## Cdc48 C115S mutant versus wild-type Saccharomyces cerevisiae whole-cell proteome at 24 hours

Cdc48 (p97/VCP in mammals) is a ubiquitin-selective segregase of protein quality control, and its cysteine 115 sits in the N-terminal domain that binds UBX-type cofactors. This comparison contrasts whole-cell proteomes of yeast carrying a Cys115-to-serine substitution, which cannot be oxidized at that position, with wild-type cells after 24 hours of growth, at the entry to stationary phase.

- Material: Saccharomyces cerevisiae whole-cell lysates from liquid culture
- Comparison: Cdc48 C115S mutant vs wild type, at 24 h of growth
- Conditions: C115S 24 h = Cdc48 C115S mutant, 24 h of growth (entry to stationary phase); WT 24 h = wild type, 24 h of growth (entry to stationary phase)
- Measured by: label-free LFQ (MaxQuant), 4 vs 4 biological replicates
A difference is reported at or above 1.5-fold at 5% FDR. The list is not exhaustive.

Of 1656 proteins tested, 2 were higher and 14 lower in “C115S 24 h” than in “WT 24 h”.

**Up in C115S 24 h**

| Symbol | Fold change |
| --- | --- |
| RPL20B/RPL20A | 1.8-fold |

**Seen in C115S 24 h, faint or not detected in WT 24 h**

| Gene | Replicates detected |
| --- | --- |
| PDR1 | 4/4 |

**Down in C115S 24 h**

| Gene name | Fold change |
| --- | --- |
| MLS1 | 4.9-fold |
| YNR034W-A | 4.7-fold |
| PBI2 | 4.3-fold |
| SOL4 | 3.9-fold |
| SOD1 | 3.1-fold |
| ALD3 | 2.6-fold |
| TRX2 | 2.5-fold |
| AHP1 | 2.5-fold |
| GDH3 | 2.4-fold |
| YPR127W | 2.3-fold |
| PGM2 | 2.3-fold |
| CTT1 | 2.3-fold |
| YSA1 | 2.3-fold |
| MDH1 | 1.8-fold |

Proteins that fall in the mutant include antioxidant enzymes (SOD1, AHP1, TRX2, CTT1) and enzymes of the glyoxylate and TCA cycles (MLS1, MDH1).